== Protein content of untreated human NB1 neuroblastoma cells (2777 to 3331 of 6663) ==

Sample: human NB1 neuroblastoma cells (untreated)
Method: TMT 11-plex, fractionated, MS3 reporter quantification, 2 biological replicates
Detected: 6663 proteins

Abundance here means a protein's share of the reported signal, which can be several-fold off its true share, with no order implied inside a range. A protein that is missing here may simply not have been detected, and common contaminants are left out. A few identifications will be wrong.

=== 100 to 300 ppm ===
ABHD12 – Lysophosphatidylserine lipase ABHD12
AK5 – Adenylate kinase isoenzyme 5
ARHGEF40 – Rho guanine nucleotide exchange factor 40
ATXN3 – Ataxin-3
CBL – E3 ubiquitin-protein ligase CBL
CBX8 – Chromobox protein homolog 8
CDS2 – Phosphatidate cytidylyltransferase 2
CHD3 – Chromodomain-helicase-DNA-binding protein 3
CHD8 – Chromodomain-helicase-DNA-binding protein 8
CHMP5 – Charged multivesicular body protein 5
CLNS1A – Methylosome subunit pICln
CTDSPL2 – CTD small phosphatase-like protein 2
CYFIP2 – Cytoplasmic FMR1-interacting protein 2
DDX54 – ATP-dependent RNA helicase DDX54
DPF3 – Zinc finger protein DPF3
DTD2 – D-aminoacyl-tRNA deacylase 2
FOXK2 – Forkhead box protein K2
FXYD6 – FXYD domain-containing ion transport regulator 6
H1-10 – Histone H1.10
HIBADH – 3-hydroxyisobutyrate dehydrogenase, mitochondrial
HOOK2 – Protein Hook homolog 2
HS2ST1 – Heparan sulfate 2-O-sulfotransferase 1
ILK – Scaffold protein ILK
KDM4B – Lysine-specific demethylase 4B
LACTB2 – Endoribonuclease LACTB2
LSM12 – Protein LSM12
MAN1A2 – Mannosyl-oligosaccharide 1,2-alpha-mannosidase IB
MRPL19 – Large ribosomal subunit protein bL19m
MSI1 – RNA-binding protein Musashi homolog 1
NACC1 – Nucleus accumbens-associated protein 1
NQO2 – Ribosyldihydronicotinamide dehydrogenase [quinone]
NT5C2 – Cytosolic purine 5'-nucleotidase
PFDN4 – Prefoldin subunit 4
PHAX – Phosphorylated adapter RNA export protein
PRCP – Lysosomal Pro-X carboxypeptidase
QSER1 – Glutamine and serine-rich protein 1
RASAL2 – Ras GTPase-activating protein nGAP
RBMX – RNA-binding motif protein, X chromosome
RBPJ – Recombining binding protein suppressor of hairless
RHOA – Transforming protein RhoA
RING1 – E3 ubiquitin-protein ligase RING1
RIOX2 – Ribosomal oxygenase 2
RNASEH2A – Ribonuclease H2 subunit A
ROBO1 – Roundabout homolog 1
RPS23 – Small ribosomal subunit protein uS12
RSL24D1 – Probable ribosome biogenesis protein RLP24
SLC12A7 – Solute carrier family 12 member 7
SLC25A4 – ADP/ATP translocase 1
SLC4A7 – Sodium bicarbonate cotransporter 3
SRP14 – Signal recognition particle 14 kDa protein
ST6GAL1 – Beta-galactoside alpha-2,6-sialyltransferase 1
TLE4 – Transducin-like enhancer protein 4
TNS1 – Tensin-1
TWF2 – Twinfilin-2
UBE2G1 – Ubiquitin-conjugating enzyme E2 G1
UBFD1 – Ubiquitin domain-containing protein UBFD1
WIZ – Protein Wiz

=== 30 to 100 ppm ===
ABL2 – Tyrosine-protein kinase ABL2
ABTB3 – Ankyrin repeat- and BTB/POZ domain-containing protein 3
ACHE – Acetylcholinesterase
ACP2 – Lysosomal acid phosphatase
ADD3 – Gamma-adducin
AKT1 – RAC-alpha serine/threonine-protein kinase
ALG2 – Alpha-1,3/1,6-mannosyltransferase ALG2
ALG5 – Dolichyl-phosphate beta-glucosyltransferase
ANAPC7 – Anaphase-promoting complex subunit 7
ANGEL2 – Protein angel homolog 2
ANKRD28 – Serine/threonine-protein phosphatase 6 regulatory ankyrin repeat subunit A
ANKRD52 – Serine/threonine-protein phosphatase 6 regulatory ankyrin repeat subunit C
AP3S1 – AP-3 complex subunit sigma-1
ARF5 – ADP-ribosylation factor 5
ARGLU1 – Arginine and glutamate-rich protein 1
ARHGAP26 – Rho GTPase-activating protein 26
ARL6IP5 – PRA1 family protein 3
ARL8A – ADP-ribosylation factor-like protein 8A
ARMCX2 – Armadillo repeat-containing X-linked protein 2
ARMT1 – Damage-control phosphatase ARMT1
ASH2L – Set1/Ash2 histone methyltransferase complex subunit ASH2
ASPM – Abnormal spindle-like microcephaly-associated protein
ATAD3A – ATPase family AAA domain-containing protein 3A
ATG16L1 – Autophagy-related protein 16-1
ATP5F1D – ATP synthase F(1) complex subunit delta, mitochondrial
ATP6V1G2 – V-type proton ATPase subunit G 2
BABAM1 – BRISC and BRCA1-A complex member 1
BAG1 – BAG family molecular chaperone regulator 1
BAG2 – BAG family molecular chaperone regulator 2
BANF1 – Barrier-to-autointegration factor
BCAT2 – Branched-chain-amino-acid aminotransferase, mitochondrial
BDH1 – D-beta-hydroxybutyrate dehydrogenase, mitochondrial
BORCS5 – BLOC-1-related complex subunit 5
BORCS6 – BLOC-1-related complex subunit 6
BRD7 – Bromodomain-containing protein 7
BRD8 – Bromodomain-containing protein 8
BRD9 – Bromodomain-containing protein 9
BSN – Protein bassoon
BUB1B – Mitotic checkpoint serine/threonine-protein kinase BUB1 beta
C19orf53 – Leydig cell tumor 10 kDa protein homolog
C1orf198 – Uncharacterized protein C1orf198
C2CD5 – C2 domain-containing protein 5
CADM1 – Cell adhesion molecule 1
CAMK2G – Calcium/calmodulin-dependent protein kinase type II subunit gamma
CAPN2 – Calpain-2 catalytic subunit
CAPZA2 – F-actin-capping protein subunit alpha-2
CASP7 – Caspase-7
CBFB – Core-binding factor subunit beta
CCDC25 – Coiled-coil domain-containing protein 25
CCP110 – Centriolar coiled-coil protein of 110 kDa
CDC37L1 – Hsp90 co-chaperone Cdc37-like 1
CDC40 – Pre-mRNA-processing factor 17
CDC42EP4 – Cdc42 effector protein 4
CDK4 – Cyclin-dependent kinase 4
CDKN2C – Cyclin-dependent kinase 4 inhibitor C
CERS2 – Ceramide synthase 2
CHAF1A – Chromatin assembly factor 1 subunit A
CHKA – Choline kinase alpha
CHML – Rab proteins geranylgeranyltransferase component A 2
CHRNA3 – Neuronal acetylcholine receptor subunit alpha-3
CHTF18 – Chromosome transmission fidelity protein 18 homolog
CHUK – Inhibitor of nuclear factor kappa-B kinase subunit alpha
CLCN7 – H(+)/Cl(-) exchange transporter 7
CLN5 – Bis(monoacylglycero)phosphate synthase CLN5
CNOT9 – CCR4-NOT transcription complex subunit 9
CNRIP1 – CB1 cannabinoid receptor-interacting protein 1
CNST – Consortin
COA3 – Cytochrome c oxidase assembly factor 3 homolog, mitochondrial
COASY – Bifunctional coenzyme A synthase
COG7 – Conserved oligomeric Golgi complex subunit 7
COG8 – Conserved oligomeric Golgi complex subunit 8
COIL – Coilin
COL6A1 – Collagen alpha-1(VI) chain
COQ9 – Ubiquinone biosynthesis protein COQ9, mitochondrial
COX6C – Cytochrome c oxidase subunit 6C
CPOX – Oxygen-dependent coproporphyrinogen-III oxidase, mitochondrial
CPSF4 – Cleavage and polyadenylation specificity factor subunit 4
CPT2 – Carnitine O-palmitoyltransferase 2, mitochondrial
CREBBP – CREB-binding protein
CRELD2 – Protein disulfide isomerase CRELD2
CRIP2 – Cysteine-rich protein 2
CROCC – Rootletin
CSRP2 – Cysteine and glycine-rich protein 2
CSTF1 – Cleavage stimulation factor subunit 1
CSTF2 – Cleavage stimulation factor subunit 2
CSTF2T – Cleavage stimulation factor subunit 2 tau variant
CTNNB1 – Catenin beta-1
CUTA – Protein CutA
CWC15 – Spliceosome-associated protein CWC15 homolog
CXADR – Coxsackievirus and adenovirus receptor
CYB5R4 – Cytochrome b5 reductase 4
DCAF13 – DDB1- and CUL4-associated factor 13
DCTN3 – Dynactin subunit 3
DDB2 – DNA damage-binding protein 2
DDX28 – Probable ATP-dependent RNA helicase DDX28
DDX39B – Spliceosome RNA helicase DDX39B
DDX56 – Probable ATP-dependent RNA helicase DDX56
DENND4B – DENN domain-containing protein 4B
DENR – Density-regulated protein
DHFR – Dihydrofolate reductase
DHPS – Deoxyhypusine synthase
DHRS1 – Dehydrogenase/reductase SDR family member 1
DHX37 – Probable ATP-dependent RNA helicase DHX37
DIABLO – Diablo IAP-binding mitochondrial protein
DIRAS1 – GTP-binding protein Di-Ras1
DMXL2 – DmX-like protein 2
DNAJC17 – DnaJ homolog subfamily C member 17
DOCK1 – Dedicator of cytokinesis protein 1
DOCK10 – Dedicator of cytokinesis protein 10
DPP8 – Dipeptidyl peptidase 8
DTD1 – D-aminoacyl-tRNA deacylase 1
DTX3L – E3 ubiquitin-protein ligase DTX3L
DYNLRB1 – Dynein light chain roadblock-type 1
EFHD2 – EF-hand domain-containing protein D2
EHMT2 – Histone-lysine N-methyltransferase EHMT2
EIF2B2 – Translation initiation factor eIF2B subunit beta
EIF2B3 – Translation initiation factor eIF2B subunit gamma
EIF4ENIF1 – Eukaryotic translation initiation factor 4E transporter
EIF6 – Eukaryotic translation initiation factor 6
ELOA – Elongin-A
EMC2 – ER membrane protein complex subunit 2
EML2 – Echinoderm microtubule-associated protein-like 2
EMSY – BRCA2-interacting transcriptional repressor EMSY
ENY2 – Transcription and mRNA export factor ENY2
EPB41L5 – Band 4.1-like protein 5
EPDR1 – Mammalian ependymin-related protein 1
EPHB4 – Ephrin type-B receptor 4
ERLIN1 – Erlin-1
ETHE1 – Persulfide dioxygenase ETHE1, mitochondrial
EVI5L – EVI5-like protein
EXOG – Nuclease EXOG, mitochondrial
FABP6 – Gastrotropin
FAM107B – Protein FAM107B
FAM114A1 – Protein NOXP20
FAM136A – Protein FAM136A
FAM20B – Glycosaminoglycan xylosylkinase
FAM241B – Protein FAM241B
FAM3C – Protein FAM3C
FAR1 – Fatty acyl-CoA reductase 1
FAU – Ubiquitin-like FUBI-ribosomal protein eS30 fusion protein
FCHO2 – F-BAR domain only protein 2
FECH – Ferrochelatase, mitochondrial
FKBP1A – Peptidyl-prolyl cis-trans isomerase FKBP1A
FLVCR1 – Choline/ethanolamine transporter FLVCR1
FLYWCH2 – FLYWCH family member 2
FOCAD – Focadhesin
FTO – Alpha-ketoglutarate-dependent dioxygenase FTO
GABARAPL2 – Gamma-aminobutyric acid receptor-associated protein-like 2
GALK1 – Galactokinase
GFUS – GDP-L-fucose synthase
GGA3 – ADP-ribosylation factor-binding protein GGA3
GGPS1 – Geranylgeranyl pyrophosphate synthase
GID8 – Glucose-induced degradation protein 8 homolog
GK – Glycerol kinase
GLE1 – mRNA export factor GLE1
GLRX5 – Glutaredoxin-related protein 5, mitochondrial
GNA11 – Guanine nucleotide-binding protein subunit alpha-11
GNAI2 – Guanine nucleotide-binding protein G(i) subunit alpha-2
GNAQ – Guanine nucleotide-binding protein G(q) subunit alpha
GOLM2 – Protein GOLM2
GPKOW – G-patch domain and KOW motifs-containing protein
GRAMD1A – Protein Aster-A
GRWD1 – Glutamate-rich WD repeat-containing protein 1
GSDME – Gasdermin-E
GSE1 – Genetic suppressor element 1
GSK3A – Glycogen synthase kinase-3 alpha
GTF2E2 – Transcription initiation factor IIE subunit beta
GTPBP10 – GTP-binding protein 10
GYS1 – Glycogen [starch] synthase, muscle
H2BC26 – Histone H2B type 3-B
H6PD – GDH/6PGL endoplasmic bifunctional protein
HABP4 – Intracellular hyaluronan-binding protein 4
HAT1 – Histone acetyltransferase type B catalytic subunit
HAUS6 – HAUS augmin-like complex subunit 6
HAX1 – HCLS1-associated protein X-1
HDAC6 – Protein deacetylase HDAC6
HDGFL3 – Hepatoma-derived growth factor-related protein 3
HEATR6 – HEAT repeat-containing protein 6
HLCS – Biotin--protein ligase
HMGB2 – High mobility group protein B2
HMGN2 – Non-histone chromosomal protein HMG-17
HPRT1 – Hypoxanthine-guanine phosphoribosyltransferase
IGFBP2 – Insulin-like growth factor-binding protein 2
INTS7 – Integrator complex subunit 7
ISOC1 – Isochorismatase domain-containing protein 1
ITGA11 – Integrin alpha-11
JAM3 – Junctional adhesion molecule C
KDM1B – Lysine-specific histone demethylase 2
KDM5C – Lysine-specific demethylase 5C
KGD4 – Alpha-ketoglutarate dehydrogenase component 4
KIAA1143 – Uncharacterized protein KIAA1143
KIF5A – Kinesin heavy chain isoform 5A
KMT2C – Histone-lysine N-methyltransferase 2C
KPNA4 – Importin subunit alpha-3
KPNA6 – Importin subunit alpha-7
LDB3 – LIM domain-binding protein 3
LIX1L – LIX1-like protein
LLGL1 – Lethal(2) giant larvae protein homolog 1
LMBRD2 – G-protein coupled receptor-associated protein LMBRD2
LMTK2 – Serine/threonine-protein kinase LMTK2
LPCAT3 – Lysophospholipid acyltransferase 5
LRCH2 – Leucine-rich repeat and calponin homology domain-containing protein 2
LRRC57 – Leucine-rich repeat-containing protein 57
LRRC8A – Volume-regulated anion channel subunit LRRC8A
LSM2 – U6 snRNA-associated Sm-like protein LSm2
LSM6 – U6 snRNA-associated Sm-like protein LSm6
LYRM1 – LYR motif-containing protein 1
LZTFL1 – Leucine zipper transcription factor-like protein 1
LZTS1 – Leucine zipper putative tumor suppressor 1
MAB21L1 – Putative nucleotidyltransferase MAB21L1
MAGT1 – Dolichyl-diphosphooligosaccharide--protein glycosyltransferase subunit MAGT1
MAIP1 – m-AAA protease-interacting protein 1, mitochondrial
MANBA – Beta-mannosidase
MAP3K20 – Mitogen-activated protein kinase kinase kinase 20
MAP7D1 – MAP7 domain-containing protein 1
MAP7D2 – MAP7 domain-containing protein 2
MAPRE3 – Microtubule-associated protein RP/EB family member 3
MARK3 – MAP/microtubule affinity-regulating kinase 3
MBOAT7 – Membrane-bound acylglycerophosphatidylinositol O-acyltransferase MBOAT7
MCC – Colorectal mutant cancer protein
MCOLN1 – Mucolipin-1
MCU – Calcium uniporter protein, mitochondrial
MDP1 – Magnesium-dependent phosphatase 1
MED14 – Mediator of RNA polymerase II transcription subunit 14
MEF2D – Myocyte-specific enhancer factor 2D
MEIS1 – Homeobox protein Meis1
MGME1 – Mitochondrial genome maintenance exonuclease 1
MIPEP – Mitochondrial intermediate peptidase
MKRN2 – E3 ubiquitin-protein ligase makorin-2
MLF2 – Myeloid leukemia factor 2
MOB4 – MOB-like protein phocein
MON2 – Protein MON2 homolog
MORF4L1 – Mortality factor 4-like protein 1
MORF4L2 – Mortality factor 4-like protein 2
MPC2 – Mitochondrial pyruvate carrier 2
MRI1 – Methylthioribose-1-phosphate isomerase
MRPL13 – Large ribosomal subunit protein uL13m
MRPL17 – Large ribosomal subunit protein bL17m
MRPL20 – Large ribosomal subunit protein bL20m
MRPL44 – Large ribosomal subunit protein mL44
MRPL46 – Large ribosomal subunit protein mL46
MRPL58 – Large ribosomal subunit protein mL62
MRPS18A – Large ribosomal subunit protein mL66
MRPS26 – Small ribosomal subunit protein mS26
MRPS28 – Small ribosomal subunit protein bS1m
MRPS30 – Large ribosomal subunit protein mL65
MRPS35 – Small ribosomal subunit protein mS35
MRPS6 – Small ribosomal subunit protein bS6m
MRTO4 – mRNA turnover protein 4 homolog
MTCL1 – Microtubule cross-linking factor 1
MTHFS – 5-formyltetrahydrofolate cyclo-ligase
MTO1 – 5-taurinomethyluridine-[tRNA] synthase subunit MTO1, mitochondrial
MTR – Methionine synthase
MVP – Major vault protein
MYD88 – Myeloid differentiation primary response protein MyD88
MYRIP – Rab effector MyRIP
N4BP2 – NEDD4-binding protein 2
NADK2 – NAD kinase 2, mitochondrial
NARS2 – Asparaginyl-tRNA synthetase
NAXD – ATP-dependent (S)-NAD(P)H-hydrate dehydratase
NBEA – Neurobeachin
NCAPD3 – Condensin-2 complex subunit D3
NCBP3 – Nuclear cap-binding protein subunit 3
NCR3LG1 – Natural cytotoxicity triggering receptor 3 ligand 1
NCS1 – Neuronal calcium sensor 1
NDC80 – Kinetochore protein NDC80 homolog
NDRG3 – Protein NDRG3
NDUFB9 – NADH dehydrogenase [ubiquinone] 1 beta subcomplex subunit 9
NDUFS3 – NADH dehydrogenase [ubiquinone] iron-sulfur protein 3, mitochondrial
NDUFS4 – NADH dehydrogenase [ubiquinone] iron-sulfur protein 4, mitochondrial
NDUFS5 – NADH dehydrogenase [ubiquinone] iron-sulfur protein 5
NDUFS7 – NADH dehydrogenase [ubiquinone] iron-sulfur protein 7, mitochondrial
NDUFS8 – NADH dehydrogenase [ubiquinone] iron-sulfur protein 8, mitochondrial
NFKB2 – Nuclear factor NF-kappa-B p100 subunit
NIBAN2 – Protein Niban 2
NKIRAS1 – NF-kappa-B inhibitor-interacting Ras-like protein 1
NLE1 – Notchless protein homolog 1
NOC3L – Nucleolar complex protein 3 homolog
NOC4L – Nucleolar complex protein 4 homolog
NOL9 – Polynucleotide 5'-hydroxyl-kinase NOL9
NPRL3 – GATOR1 complex protein NPRL3
NR2C2 – Nuclear receptor subfamily 2 group C member 2
NRCAM – Neuronal cell adhesion molecule
NUDT2 – Bis(5'-nucleosyl)-tetraphosphatase [asymmetrical]
NUDT3 – Diphosphoinositol polyphosphate phosphohydrolase 1
NUP37 – Nucleoporin Nup37
OPA3 – Optic atrophy 3 protein
ORC4 – Origin recognition complex subunit 4
OSBPL6 – Oxysterol-binding protein-related protein 6
OTULIN – Ubiquitin thioesterase otulin
OXNAD1 – Oxidoreductase NAD-binding domain-containing protein 1
P3H4 – Endoplasmic reticulum protein SC65
PAFAH1B2 – Platelet-activating factor acetylhydrolase IB subunit alpha2
PAG1 – Phosphoprotein associated with glycosphingolipid-enriched microdomains 1
PARG – Poly(ADP-ribose) glycohydrolase
PARP14 – Protein mono-ADP-ribosyltransferase PARP14
PAXBP1 – PAX3- and PAX7-binding protein 1
PCDHB14 – Protocadherin beta-14
PEA15 – Astrocytic phosphoprotein PEA-15
PEX1 – Peroxisomal ATPase PEX1
PGGT1B – Geranylgeranyl transferase type-1 subunit beta
PHF14 – PHD finger protein 14
PHF2 – Lysine-specific demethylase PHF2
PICK1 – PRKCA-binding protein
PIN1 – Peptidyl-prolyl cis-trans isomerase NIMA-interacting 1
PINX1 – PIN2/TERF1-interacting telomerase inhibitor 1
PLXNA3 – Plexin-A3
PMM2 – Phosphomannomutase 2
PNKP – Bifunctional polynucleotide phosphatase/kinase
POFUT1 – GDP-fucose protein O-fucosyltransferase 1
POLD3 – DNA polymerase delta subunit 3
POLR2C – DNA-directed RNA polymerase II subunit RPB3
POLR2D – DNA-directed RNA polymerase II subunit RPB4
POM121C – Nuclear envelope pore membrane protein POM 121C
PPIL1 – Peptidyl-prolyl cis-trans isomerase-like 1
PPIL2 – RING-type E3 ubiquitin-protein ligase PPIL2
PPIL3 – Peptidyl-prolyl cis-trans isomerase-like 3
PPIP5K1 – Inositol hexakisphosphate and diphosphoinositol-pentakisphosphate kinase 1
PPP1R12C – Protein phosphatase 1 regulatory subunit 12C
PPP1R13B – Apoptosis-stimulating of p53 protein 1
PPP1R21 – Protein phosphatase 1 regulatory subunit 21
PPP2R5A – Serine/threonine-protein phosphatase 2A 56 kDa regulatory subunit alpha isoform
PPP3CB – Serine/threonine-protein phosphatase 2B catalytic subunit beta isoform
PRPF38B – Pre-mRNA-splicing factor 38B
PRPS1 – Ribose-phosphate pyrophosphokinase 1
PRR36 – Proline-rich protein 36
PSMD10 – 26S proteasome non-ATPase regulatory subunit 10
PSTPIP1 – Proline-serine-threonine phosphatase-interacting protein 1
PTGES3 – Prostaglandin E synthase 3
PTPN12 – Tyrosine-protein phosphatase non-receptor type 12
PTPN13 – Tyrosine-protein phosphatase non-receptor type 13
PURB – Transcriptional regulator protein Pur-beta
PYCR3 – Pyrroline-5-carboxylate reductase 3
PYGL – Glycogen phosphorylase, liver form
QSOX1 – Sulfhydryl oxidase 1
RAB24 – Ras-related protein Rab-24
RAB29 – Ras-related protein Rab-7L1
RAB2A – Ras-related protein Rab-2A
RAB35 – Ras-related protein Rab-35
RAB3C – Ras-related protein Rab-3C
RAB6A – Ras-related protein Rab-6A
RABEPK – Rab9 effector protein with kelch motifs
RABGAP1L – Rab GTPase-activating protein 1-like
RAF1 – RAF proto-oncogene serine/threonine-protein kinase
RAI1 – Retinoic acid-induced protein 1
RAPH1 – Ras-associated and pleckstrin homology domains-containing protein 1
RASA1 – Ras GTPase-activating protein 1
RAVER1 – Ribonucleoprotein PTB-binding 1
RBM19 – Probable RNA-binding protein 19
RBSN – Rabenosyn-5
RDH11 – Retinol dehydrogenase 11
RECQL5 – ATP-dependent DNA helicase Q5
REL – Proto-oncogene c-Rel
RELCH – RAB11-binding protein RELCH
RET – Proto-oncogene tyrosine-protein kinase receptor Ret
RFC5 – Replication factor C subunit 5
RGS10 – Regulator of G-protein signaling 10
RHOT1 – Mitochondrial Rho GTPase 1
RIC8A – Chaperone Ric-8A
RIMOC1 – RAB7A-interacting MON1-CCZ1 complex subunit 1
RIOK1 – Serine/threonine-protein kinase RIO1
RMC1 – Regulator of MON1-CCZ1 complex
RMDN1 – Regulator of microtubule dynamics protein 1
RNF123 – E3 ubiquitin-protein ligase RNF123
ROCK1 – Rho-associated protein kinase 1
RPL14 – Large ribosomal subunit protein eL14
RPP40 – Ribonuclease P protein subunit p40
RPS20 – Small ribosomal subunit protein uS10
RRAGC – Ras-related GTP-binding protein C
RRM2 – Ribonucleoside-diphosphate reductase subunit M2
RRM2B – Ribonucleoside-diphosphate reductase subunit M2 B
RRN3 – RNA polymerase I-specific transcription initiation factor RRN3
RRP15 – RRP15-like protein
RSU1 – Ras suppressor protein 1
RUNDC3A – RUN domain-containing protein 3A
SAR1A – Small COPII coat GTPase SAR1A
SAR1B – Small COPII coat GTPase SAR1B
SATB1 – DNA-binding protein SATB1
SCAF1 – Splicing factor, arginine/serine-rich 19
SCAMP1 – Secretory carrier-associated membrane protein 1
SCFD2 – Sec1 family domain-containing protein 2
SCO1 – Protein SCO1 homolog, mitochondrial
SDC2 – Syndecan-2
SDCBP – Syntenin-1
SDHC – Succinate dehydrogenase cytochrome b560 subunit, mitochondrial
SEC61B – Protein transport protein Sec61 subunit beta
SEC62 – Translocation protein SEC62
SETD2 – Histone-lysine N-methyltransferase SETD2
SF3B6 – Splicing factor 3B subunit 6
SFXN4 – Sideroflexin-4
SH3BGRL3 – SH3 domain-binding glutamic acid-rich-like protein 3
SH3BP5L – SH3 domain-binding protein 5-like
SHMT1 – Serine hydroxymethyltransferase, cytosolic
SIRT2 – NAD-dependent protein deacetylase sirtuin-2
SLC18A3 – Vesicular acetylcholine transporter
SLC19A1 – Reduced folate transporter
SLC25A17 – Peroxisomal membrane protein PMP34
SLC25A46 – Mitochondrial outer membrane protein SLC25A46
SLC7A14 – Solute carrier family 7 member 14
SMC5 – Structural maintenance of chromosomes protein 5
SMG5 – Nonsense-mediated mRNA decay factor SMG5
SNAP25 – Synaptosomal-associated protein 25
SNRNP40 – U5 small nuclear ribonucleoprotein 40 kDa protein
SNX3 – Sorting nexin-3
SNX7 – Sorting nexin-7
SPAG5 – Sperm-associated antigen 5
SPCS2 – Signal peptidase complex subunit 2
SPCS3 – Signal peptidase complex subunit 3
SQLE – Squalene monooxygenase
SQSTM1 – Sequestosome-1
SRCAP – Helicase SRCAP
SRM – Spermidine synthase
SRPK1 – SRSF protein kinase 1
SRRM1 – Serine/arginine repetitive matrix protein 1
SRSF10 – Serine/arginine-rich splicing factor 10
SRSF11 – Serine/arginine-rich splicing factor 11
SRSF6 – Serine/arginine-rich splicing factor 6
STMN3 – Stathmin-3
STRN4 – Striatin-4
STX1A – Syntaxin-1A
STX8 – Syntaxin-8
STXBP4 – Syntaxin-binding protein 4
SUZ12 – Polycomb protein SUZ12
TADA3 – Transcriptional adapter 3
TAOK3 – Serine/threonine-protein kinase TAO3
TATDN1 – Deoxyribonuclease TATDN1
TAX1BP1 – Tax1-binding protein 1
TBC1D10B – TBC1 domain family member 10B
TBC1D13 – TBC1 domain family member 13
TBC1D23 – TBC1 domain family member 23
TCP11L1 – T-complex protein 11-like protein 1
TDRD3 – Tudor domain-containing protein 3
TECPR1 – Tectonin beta-propeller repeat-containing protein 1
TEX2 – Testis-expressed protein 2
TFB2M – Dimethyladenosine transferase 2, mitochondrial
TGFBRAP1 – Transforming growth factor-beta receptor-associated protein 1
THOC3 – THO complex subunit 3
THOC6 – THO complex subunit 6
TIMM10 – Mitochondrial import inner membrane translocase subunit Tim10
TIMM23B – Mitochondrial import inner membrane translocase subunit Tim23B
TIMM9 – Mitochondrial import inner membrane translocase subunit Tim9
TK1 – Thymidine kinase, cytosolic
TMA7 – Translation machinery-associated protein 7
TMED1 – Transmembrane emp24 domain-containing protein 1
TMED3 – Transmembrane emp24 domain-containing protein 3
TMED7 – Transmembrane emp24 domain-containing protein 7
TMEM63C – Osmosensitive cation channel TMEM63C
TMF1 – TATA element modulatory factor
TMX1 – Thioredoxin-related transmembrane protein 1
TNC – Tenascin
TOM1L2 – TOM1-like protein 2
TOP3A – DNA topoisomerase 3-alpha
TOR1B – Torsin-1B
TOX4 – TOX high mobility group box family member 4
TPD52 – Tumor protein D52
TPPP – Tubulin polymerization-promoting protein
TRAK1 – Trafficking kinesin-binding protein 1
TRAPPC11 – Trafficking protein particle complex subunit 11
TRIOBP – TRIO and F-actin-binding protein
TRIP10 – Cdc42-interacting protein 4
TRIP13 – Pachytene checkpoint protein 2 homolog
TRIP4 – Activating signal cointegrator 1
TRIP6 – Thyroid receptor-interacting protein 6
TRIR – Telomerase RNA component interacting RNase
TTL – Tubulin--tyrosine ligase
TUBB3 – Tubulin beta-3 chain
TUBB6 – Tubulin beta-6 chain
TXNDC16 – Thioredoxin domain-containing protein 16
TXNDC9 – Thioredoxin domain-containing protein 9
U2AF1 – Splicing factor U2AF 35 kDa subunit
UNC13B – Protein unc-13 homolog B
UQCRH – Cytochrome b-c1 complex subunit 6, mitochondrial
URB2 – Unhealthy ribosome biogenesis protein 2 homolog
URI1 – Unconventional prefoldin RPB5 interactor 1
USP22 – Ubiquitin carboxyl-terminal hydrolase 22
UTP25 – U3 small nucleolar RNA-associated protein 25 homolog
VEZT – Vezatin
VPS37B – Vacuolar protein sorting-associated protein 37B
VPS8 – Vacuolar protein sorting-associated protein 8 homolog
WAC – WW domain-containing adapter protein with coiled-coil
WARS2 – Tryptophan--tRNA ligase, mitochondrial
WASF2 – Actin-binding protein WASF2
WDFY1 – WD repeat and FYVE domain-containing protein 1
WDR37 – WD repeat-containing protein 37
XPO6 – Exportin-6
YARS2 – Tyrosine--tRNA ligase, mitochondrial
YTHDC2 – 3'-5' RNA helicase YTHDC2
YY1 – Transcriptional repressor protein YY1
ZBTB5 – Zinc finger and BTB domain-containing protein 5
ZC3H13 – Zinc finger CCCH domain-containing protein 13
ZC3H7A – Zinc finger CCCH domain-containing protein 7A
ZFAND1 – AN1-type zinc finger protein 1
ZFYVE1 – Zinc finger FYVE domain-containing protein 1
ZNF462 – Zinc finger protein 462
ZNF512B – Zinc finger protein 512B
ZNF598 – E3 ubiquitin-protein ligase ZNF598
ZNF687 – Zinc finger protein 687
ZNF800 – Zinc finger protein 800